== OsJ_26878 (Signal recognition particle subunit SRP68) in Oryza sativa [B9G0A9] ==

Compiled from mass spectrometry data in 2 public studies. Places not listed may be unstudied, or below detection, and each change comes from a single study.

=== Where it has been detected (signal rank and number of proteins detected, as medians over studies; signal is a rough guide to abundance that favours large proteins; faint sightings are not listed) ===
• seed	#1100 of 6000 (1 study)
• leaf	#2800 of 7700 (2 studies, 2400 to 3200)

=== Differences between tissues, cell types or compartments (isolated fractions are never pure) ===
• seed vs leaf — Oryza sativa — 2.9-fold higher (n=3)